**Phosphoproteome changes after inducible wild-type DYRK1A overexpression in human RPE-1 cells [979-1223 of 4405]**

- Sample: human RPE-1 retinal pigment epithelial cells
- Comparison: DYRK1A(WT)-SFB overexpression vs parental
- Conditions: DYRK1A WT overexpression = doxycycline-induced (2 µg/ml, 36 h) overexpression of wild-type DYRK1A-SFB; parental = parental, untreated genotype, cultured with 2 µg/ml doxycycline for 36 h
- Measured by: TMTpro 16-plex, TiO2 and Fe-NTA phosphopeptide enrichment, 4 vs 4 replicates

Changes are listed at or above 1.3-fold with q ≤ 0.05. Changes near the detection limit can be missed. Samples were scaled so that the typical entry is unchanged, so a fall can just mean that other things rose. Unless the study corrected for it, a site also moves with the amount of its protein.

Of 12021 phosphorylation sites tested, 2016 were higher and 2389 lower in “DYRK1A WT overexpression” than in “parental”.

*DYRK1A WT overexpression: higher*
Gene	Site	Protein id	Description	Fold change
ZNHIT6	S25	Q9NWK9	Box C/D snoRNA protein 1	2.1-fold
EML4	T899	Q9HC35	Echinoderm microtubule-associated protein-like 4	2.1-fold
NAV1	S311	Q8NEY1	Neuron navigator 1	2.1-fold
TMEM179B	S205	Q7Z7N9	Transmembrane protein 179B	2.1-fold
SLC4A7	S242	Q9Y6M7	Sodium bicarbonate cotransporter 3	2.1-fold
PTPN13	S2032	Q12923	Tyrosine-protein phosphatase non-receptor type 13	2.1-fold
USP34	S3386	Q70CQ2	Ubiquitin carboxyl-terminal hydrolase 34	2.1-fold
PRAG1	S745	Q86YV5	Inactive tyrosine-protein kinase PRAG1	2.1-fold
MAST3	S1201	O60307	Microtubule-associated serine/threonine-protein kinase 3	2.1-fold
PRUNE2	S2211	Q8WUY3	Protein prune homolog 2	2.1-fold
DOCK7	T907	Q96N67	Dedicator of cytokinesis protein 7	2.1-fold
STIM2	S609	Q9P246	Stromal interaction molecule 2	2.1-fold
ZFP91-CNTF	S154 and/or S155 and/or T157	A0A0A6YYC7	E3 ubiquitin-protein ligase ZFP91	2.1-fold
HNRNPA1	S4	P09651	Heterogeneous nuclear ribonucleoprotein A1	2.1-fold
ZMYM3	T817	Q14202	Zinc finger MYM-type protein 3	2.1-fold
EVA1A	S114	Q9H8M9	Protein eva-1 homolog A	2.1-fold
FOXK1	S101	P85037	Forkhead box protein K1	2.1-fold
LMO7	T956	Q8WWI1	LIM domain only protein 7	2.1-fold
CPEB4	S97	Q17RY0	Cytoplasmic polyadenylation element-binding protein 4	2.1-fold
MPHOSPH8	S136	Q99549	M-phase phosphoprotein 8	2.1-fold
SEPT7	S403	E7ES33	Septin-7	2.1-fold
CHAMP1	S432	Q96JM3	Chromosome alignment-maintaining phosphoprotein 1	2.1-fold
TNKS1BP1	S437	Q9C0C2	182 kDa tankyrase-1-binding protein	2.1-fold
PEAK1	S214	Q9H792	Inactive tyrosine-protein kinase PEAK1	2.1-fold
NPAT	S102	Q14207	Protein NPAT	2.1-fold
LMO7	S865	Q8WWI1	LIM domain only protein 7	2.1-fold
SLC4A4	S245	Q9Y6R1	Electrogenic sodium bicarbonate cotransporter 1	2.1-fold
NIBAN1	S646	Q9BZQ8	Protein Niban 1	2.1-fold
CGNL1	T513	Q0VF96	Cingulin-like protein 1	2.1-fold
RANBP2	S2454	P49792	E3 SUMO-protein ligase RanBP2	2.1-fold
IRS2	S608	Q9Y4H2	Insulin receptor substrate 2	2.1-fold
ATP11C	S1129	Q8NB49	Phospholipid-transporting ATPase IG	2.1-fold
KRT18	S18	P05783	Keratin, type I cytoskeletal 18	2.1-fold
LIMCH1	S217	Q9UPQ0	LIM and calponin homology domains-containing protein 1	2.1-fold
CDK18	S132	Q07002	Cyclin-dependent kinase 18	2.1-fold
LIMCH1	S601	Q9UPQ0	LIM and calponin homology domains-containing protein 1	2.1-fold
TP53BP2	S556	Q13625	Apoptosis-stimulating of p53 protein 2	2.1-fold
NRP1	S921	O14786	Neuropilin-1	2.1-fold
ACIN1	S365	Q9UKV3	Apoptotic chromatin condensation inducer in the nucleus	2.1-fold
CYCS	S48	P99999	Cytochrome c	2.1-fold
CAMSAP2	S1313	Q08AD1	Calmodulin-regulated spectrin-associated protein 2	2.1-fold
UNC13B	S254	O14795	Protein unc-13 homolog B	2.1-fold
FGF2	S242	A0A087WUF6	Fibroblast growth factor	2.1-fold
ABLIM1	S113	J3QSX6	Actin-binding LIM protein 1	2.1-fold
PTK2B	S375	Q14289	Protein-tyrosine kinase 2-beta	2.1-fold
PACSIN3	S354	Q9UKS6	Protein kinase C and casein kinase substrate in neurons protein 3	2.1-fold
RUSC2	S574	Q8N2Y8	AP-4 complex accessory subunit RUSC2	2.1-fold
EPB41L1	S650	Q9H4G0	Band 4.1-like protein 1	2.1-fold
CDR2	S344	Q01850	Cerebellar degeneration-related protein 2	2.1-fold
USP20	S132	Q9Y2K6	Ubiquitin carboxyl-terminal hydrolase 20	2.1-fold
CIC	T674	Q96RK0	Protein capicua homolog	2.1-fold
EIF2AK3	S715	Q9NZJ5	Eukaryotic translation initiation factor 2-alpha kinase 3	2.1-fold
ABLIM3	S282	O94929	Actin-binding LIM protein 3	2.1-fold
ABLIM1	S278	J3QSX6	Actin-binding LIM protein 1	2.1-fold
EPB41L1	S578	Q9H4G0	Band 4.1-like protein 1	2.1-fold
PDLIM5	S313	Q96HC4	PDZ and LIM domain protein 5	2.1-fold
KRT8	S104	P05787	Keratin, type II cytoskeletal 8	2.1-fold
TSSC4	S321	Q9Y5U2	U5 small nuclear ribonucleoprotein TSSC4	2.1-fold
MYO7B	S1952	Q6PIF6	Unconventional myosin-VIIb	2.1-fold
HYCC2	S430	Q8IXS8	Hyccin 2	2.1-fold
DTNA	S637	Q9Y4J8	Dystrobrevin alpha	2.1-fold
PEAK1	S823	Q9H792	Inactive tyrosine-protein kinase PEAK1	2.1-fold
HSPB6	S16	O14558	Heat shock protein beta-6	2.1-fold
SERPINH1	S139	P50454	Serpin H1	2.1-fold
SCAMP1	T45	O15126	Secretory carrier-associated membrane protein 1	2.1-fold
CSDE1	T761	O75534	Cold shock domain-containing protein E1	2.1-fold
PLEC	S4622	Q15149	Plectin	2.1-fold
ARHGEF11	S35	O15085	Rho guanine nucleotide exchange factor 11	2.1-fold
AHNAK2	S842	Q8IVF2	Protein AHNAK2	2.1-fold
PRICKLE1	S683	Q96MT3	Prickle-like protein 1	2-fold
AFAP1	S668	Q8N556	Actin filament-associated protein 1	2-fold
IRS2	S577	Q9Y4H2	Insulin receptor substrate 2	2-fold
PDHA1	S232	P08559	Pyruvate dehydrogenase E1 component subunit alpha, somatic form, mitochondrial	2-fold
EIF4G1	S1077	Q04637	Eukaryotic translation initiation factor 4 gamma 1	2-fold
STX7	S129	O15400	Syntaxin-7	2-fold
AHNAK	S379	Q09666	Neuroblast differentiation-associated protein AHNAK	2-fold
EPHB2	S776	P29323	Receptor protein-tyrosine kinase	2-fold
PAFAH1B2	S64	P68402	Platelet-activating factor acetylhydrolase IB subunit alpha2	2-fold
LDLR	S854	P01130	Low-density lipoprotein receptor	2-fold
ATOSB	S254 and/or S255	Q7L5A3	Atos homolog protein B	2-fold
DCUN1D3	S168	Q8IWE4	DCN1-like protein 3	2-fold
PDZRN3	S848	Q9UPQ7	E3 ubiquitin-protein ligase PDZRN3	2-fold
TPRN	S369	Q4KMQ1	Taperin	2-fold
FLNA	S1835	P21333	Filamin-A	2-fold
FAM83H	S924	Q6ZRV2	Protein FAM83H	2-fold
PERM1	T447	Q5SV97	PGC-1 and ERR-induced regulator in muscle protein 1	2-fold
PALLD	S984	Q8WX93	Palladin	2-fold
LBH	S63	Q53QV2	Protein LBH	2-fold
TRIM3	S7	O75382	Tripartite motif-containing protein 3	2-fold
MAP1B	S1378	P46821	Microtubule-associated protein 1B	2-fold
LDLR	S820	P01130	Low-density lipoprotein receptor	2-fold
PALLD	S595	Q8WX93	Palladin	2-fold
LILRB4	S252	Q8NHJ6	Leukocyte immunoglobulin like receptor B4	2-fold
CKAP4	S461	Q07065	Cytoskeleton-associated protein 4	2-fold
CYB5R3	S146	P00387	NADH-cytochrome b5 reductase 3	2-fold
MBOAT2	T474	Q6ZWT7	Membrane-bound glycerophospholipid O-acyltransferase 2	2-fold
PML	S565	P29590	Protein PML	2-fold
ADAM19	T779	Q9H013	Disintegrin and metalloproteinase domain-containing protein 19	2-fold
STIM1	S628	Q13586	Stromal interaction molecule 1	2-fold
RBM10	S710	P98175	RNA-binding protein 10	2-fold
PALLD	S893	Q8WX93	Palladin	2-fold
SLC30A1	S468	Q9Y6M5	Proton-coupled zinc antiporter SLC30A1	2-fold
SLC2A10	S527	O95528	Solute carrier family 2, facilitated glucose transporter member 10	2-fold
SRRM2	S1542	Q9UQ35	Serine/arginine repetitive matrix protein 2	2-fold
TNS1	Y1028	Q9HBL0	Tensin-1	2-fold
DSG2	S700	Q14126	Desmoglein-2	2-fold
PRRC2C	T2673	Q9Y520	Protein PRRC2C	2-fold
CHAMP1	S376	Q96JM3	Chromosome alignment-maintaining phosphoprotein 1	2-fold
RBM6	S360 and/or S362	P78332	RNA-binding protein 6	2-fold
XBP1	S47	P17861	X-box-binding protein 1	2-fold
VDAC1	S57	P21796	Non-selective voltage-gated ion channel VDAC1	2-fold
LRP6	S1490	O75581	Low-density lipoprotein receptor-related protein 6	2-fold
TAF12	T43	Q16514	Transcription initiation factor TFIID subunit 12	2-fold
HNRNPA1	S2	P09651	Heterogeneous nuclear ribonucleoprotein A1	2-fold
SPHKAP	T650	Q2M3C7	A-kinase anchor protein SPHKAP	2-fold
MCM3AP	S1926	O60318	Germinal-center associated nuclear protein	2-fold
PEAK1	S1250	Q9H792	Inactive tyrosine-protein kinase PEAK1	2-fold
MYOF	T172	Q9NZM1	Myoferlin	2-fold
DST	S2553	Q03001	Dystonin	2-fold
MPDZ	S1595	O75970	Multiple PDZ domain protein	2-fold
CKAP4	S26	Q07065	Cytoskeleton-associated protein 4	2-fold
S100A16	S2	Q96FQ6	Protein S100-A16	2-fold
EML4	S144	Q9HC35	Echinoderm microtubule-associated protein-like 4	2-fold

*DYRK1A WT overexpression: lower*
Gene	Site	Accession	Protein name	Fold change
PALB2	S376	Q86YC2	Partner and localizer of BRCA2	2.7-fold
QSER1	S615	Q2KHR3	Glutamine and serine-rich protein 1	2.7-fold
NCAPD2	T1339	Q15021	Condensin complex subunit 1	2.7-fold
NCAPH2	S284	Q6IBW4	Condensin-2 complex subunit H2	2.7-fold
GTSE1	S611	Q9NYZ3	G2 and S phase-expressed protein 1	2.7-fold
TICRR	S1078	Q7Z2Z1	Treslin	2.7-fold
PAK2	S58	Q13177	Serine/threonine-protein kinase PAK 2	2.7-fold
FOSL2	S230	P15408	Fos-related antigen 2	2.7-fold
PBRM1	S636	Q86U86	Protein polybromo-1	2.7-fold
SON	S1570	P18583	Protein SON	2.7-fold
NIFK	T238	Q9BYG3	MKI67 FHA domain-interacting nucleolar phosphoprotein	2.6-fold
TNFRSF11A	S463	Q9Y6Q6	Tumor necrosis factor receptor superfamily member 11A	2.6-fold
MCM3	T713	P25205	DNA replication licensing factor MCM3	2.6-fold
CDCA2	S98	Q69YH5	Cell division cycle-associated protein 2	2.6-fold
KRTCAP2	T124	Q8N6L1	Dolichyl-diphosphooligosaccharide--protein glycosyltransferase subunit KCP2	2.6-fold
HIRIP3	S142	Q9BW71	HIRA-interacting protein 3	2.6-fold
TRIP12	S127	Q14669	E3 ubiquitin-protein ligase TRIP12	2.6-fold
TCOF1	S156	Q13428	Treacle protein	2.6-fold
DEK	T13	P35659	Protein DEK	2.6-fold
TOP2A	S1213	P11388	DNA topoisomerase 2-alpha	2.6-fold
KLF16	S109	Q9BXK1	Krueppel-like factor 16	2.6-fold
KIF14	S1044	Q15058	Kinesin-like protein KIF14	2.6-fold
GBF1	S1785	Q92538	Golgi-specific brefeldin A-resistance guanine nucleotide exchange factor 1	2.6-fold
ECT2	T359	Q9H8V3	Protein ECT2	2.6-fold
BRIP1	S197	Q9BX63	Fanconi anemia group J protein	2.6-fold
XPO1	S1031	O14980	Exportin-1	2.6-fold
HAUS6	S507	Q7Z4H7	HAUS augmin-like complex subunit 6	2.6-fold
RAD18	S103	Q9NS91	E3 ubiquitin-protein ligase RAD18	2.6-fold
CCDC93	S305	Q567U6	Coiled-coil domain-containing protein 93	2.6-fold
SP4	S770	Q02446	Transcription factor Sp4	2.6-fold
NCL	T106	P19338	Nucleolin	2.6-fold
WAC	T482	Q9BTA9	WW domain-containing adapter protein with coiled-coil	2.6-fold
NCOR2	S956	C9JFD3	Nuclear receptor corepressor 2	2.6-fold
RFC1	S312	P35251	Replication factor C subunit 1	2.6-fold
LMF2	S700	Q9BU23	Lipase maturation factor 2	2.6-fold
CBY1	S9	Q9Y3M2	Protein chibby homolog 1	2.6-fold
MKI67	T2325	P46013	Proliferation marker protein Ki-67	2.6-fold
SMARCA5	S158	O60264	SWI/SNF-related matrix-associated actin-dependent regulator of chromatin subfamily A member 5	2.6-fold
SNAPC4	S626	Q5SXM2	snRNA-activating protein complex subunit 4	2.6-fold
LRRFIP1	S714	Q32MZ4	Leucine-rich repeat flightless-interacting protein 1	2.6-fold
RAD51C	S20	O43502	DNA repair protein RAD51 homolog 3	2.6-fold
GTSE1	S480	Q9NYZ3	G2 and S phase-expressed protein 1	2.6-fold
CLASP2	S359 and/or S364	O75122	CLIP-associating protein 2	2.6-fold
PTMA	S2	P06454	Prothymosin alpha	2.6-fold
NAP1L4	S14	Q99733	Nucleosome assembly protein 1-like 4	2.6-fold
NUCKS1	S234	Q9H1E3	Nuclear ubiquitous casein and cyclin-dependent kinase substrate 1	2.6-fold
NUP35	S100	Q8NFH5	Nucleoporin NUP35	2.6-fold
TMPO	S424	P42166	Lamina-associated polypeptide 2, isoform alpha	2.6-fold
WDHD1	S383	O75717	WD repeat and HMG-box DNA-binding protein 1	2.6-fold
PCM1	S110	Q15154	Pericentriolar material 1 protein	2.6-fold
BRMS1	S237	Q9HCU9	Breast cancer metastasis-suppressor 1	2.6-fold
ZBTB38	S801	Q8NAP3	Zinc finger and BTB domain-containing protein 38	2.6-fold
SETD1B	T909	A0A0A0MQV9	Histone-lysine N-methyltransferase	2.6-fold
WDR43	S431	Q15061	WD repeat-containing protein 43	2.6-fold
APIP	S87	Q96GX9	Methylthioribulose-1-phosphate dehydratase	2.6-fold
KIF14	S1292	Q15058	Kinesin-like protein KIF14	2.6-fold
KIF11	T926	P52732	Kinesin-like protein KIF11	2.6-fold
DLC1	S517	Q96QB1	Rho GTPase-activating protein 7	2.6-fold
ARHGAP11A	S868	Q6P4F7	Rho GTPase-activating protein 11A	2.6-fold
PRKDC	S3018	P78527	DNA-dependent protein kinase catalytic subunit	2.6-fold
BAZ1B	S1342	Q9UIG0	Tyrosine-protein kinase BAZ1B	2.6-fold
ATAD5	S614	Q96QE3	ATPase family AAA domain-containing protein 5	2.6-fold
HIRIP3	S551	Q9BW71	HIRA-interacting protein 3	2.6-fold
LIN54	S264	Q6MZP7	Protein lin-54 homolog	2.6-fold
NES	S325	P48681	Nestin	2.6-fold
TLE1	T312	Q04724	Transducin-like enhancer protein 1	2.6-fold
GTF3C1	S751	Q12789	General transcription factor 3C polypeptide 1	2.6-fold
BUB1B	S670	O60566	Mitotic checkpoint serine/threonine-protein kinase BUB1 beta	2.6-fold
KIF1C	S494	O43896	Kinesin-like protein KIF1C	2.6-fold
NR2C2	S19	P49116	Nuclear receptor subfamily 2 group C member 2	2.6-fold
MCM6	S271	Q14566	DNA replication licensing factor MCM6	2.6-fold
UCK1	T251	Q9HA47	Uridine-cytidine kinase 1	2.6-fold
FOXM1	S481	Q08050	Forkhead box protein M1	2.6-fold
CLIP1	T287	P30622	CAP-Gly domain-containing linker protein 1	2.6-fold
CHAF1B	S410	Q13112	Chromatin assembly factor 1 subunit B	2.6-fold
XKR5	S622	Q6UX68	XK-related protein 5	2.6-fold
MED1	S1401	Q15648	Mediator of RNA polymerase II transcription subunit 1	2.5-fold
OSBPL6	S9	Q9BZF3	Oxysterol-binding protein-related protein 6	2.5-fold
HIRIP3	S199	Q9BW71	HIRA-interacting protein 3	2.5-fold
RSL1D1	T465	O76021	Ribosomal L1 domain-containing protein 1	2.5-fold
HIRIP3	S196	Q9BW71	HIRA-interacting protein 3	2.5-fold
CCDC71L	S48	A0A0C4DGU7	Coiled-coil domain-containing protein 71L	2.5-fold
MCM7	S500	P33993	DNA replication licensing factor MCM7	2.5-fold
PDS5A	T1208	Q29RF7	Sister chromatid cohesion protein PDS5 homolog A	2.5-fold
PTGR2	S270	Q8N8N7	Prostaglandin reductase 2	2.5-fold
ZMYND8	S406	Q9ULU4	MYND-type zinc finger-containing chromatin reader ZMYND8	2.5-fold
KIF15	S568	Q9NS87	Kinesin-like protein KIF15	2.5-fold
HIRIP3	S143	Q9BW71	HIRA-interacting protein 3	2.5-fold
KMT2D	T1803	O14686	Histone-lysine N-methyltransferase 2D	2.5-fold
C17orf49	S96	F8W038	Chromatin complexes subunit BAP18	2.5-fold
PCNP	S87	Q8WW12	PEST proteolytic signal-containing nuclear protein	2.5-fold
MKI67	S2638	P46013	Proliferation marker protein Ki-67	2.5-fold
KIF23	T913	Q02241	Kinesin-like protein	2.5-fold
HP1BP3	S6	X6RGJ2	Heterochromatin protein 1-binding protein 3	2.5-fold
CIT	S480	O14578	Citron Rho-interacting kinase	2.5-fold
MAP2	T1619	P11137	Microtubule-associated protein 2	2.5-fold
AHCTF1	S1898	Q8WYP5	Protein ELYS	2.5-fold
NOLC1	T610	Q14978	Nucleolar and coiled-body phosphoprotein 1	2.5-fold
CDC42EP4	S142	Q9H3Q1	Cdc42 effector protein 4	2.5-fold
TPX2	T72	Q9ULW0	Targeting protein for Xklp2	2.5-fold
TARS1	S8	P26639	Threonine--tRNA ligase 1, cytoplasmic	2.5-fold
ANLN	S54	Q9NQW6	Anillin	2.5-fold
TCOF1	S381	Q13428	Treacle protein	2.5-fold
CCNL2	S330	Q96S94	Cyclin-L2	2.5-fold
HNRNPA1	S192	P09651	Heterogeneous nuclear ribonucleoprotein A1	2.5-fold
CGGBP1	S164	Q9UFW8	CGG triplet repeat-binding protein 1	2.5-fold
ZBTB21	S422	Q9ULJ3	Zinc finger and BTB domain-containing protein 21	2.5-fold
PPM1G	S201	O15355	Protein phosphatase 1G	2.5-fold
NUMA1	S1953	A0A087WY61	Nuclear mitotic apparatus protein 1	2.5-fold
AHCTF1	S1160	Q8WYP5	Protein ELYS	2.5-fold
ASPM	S605	Q8IZT6	Abnormal spindle-like microcephaly-associated protein	2.5-fold
AKAP11	S273	Q9UKA4	A-kinase anchor protein 11	2.5-fold
STMN1	S16	P16949	Stathmin	2.5-fold
LMNB1	T575	P20700	Lamin-B1	2.5-fold
TAF15	S180	Q92804	TATA-binding protein-associated factor 2N	2.5-fold
ELMSAN1	S996	A0A0A0MSU2	ELM2 and SANT domain-containing protein 1	2.5-fold
SMTN	S779	P53814	Smoothelin	2.5-fold
CNOT3	S299	O75175	CCR4-NOT transcription complex subunit 3	2.5-fold
PCM1	S991	Q15154	Pericentriolar material 1 protein	2.5-fold
TICRR	S838	Q7Z2Z1	Treslin	2.5-fold
INCENP	S142	Q9NQS7	Inner centromere protein	2.5-fold
NOLC1	T607	Q14978	Nucleolar and coiled-body phosphoprotein 1	2.5-fold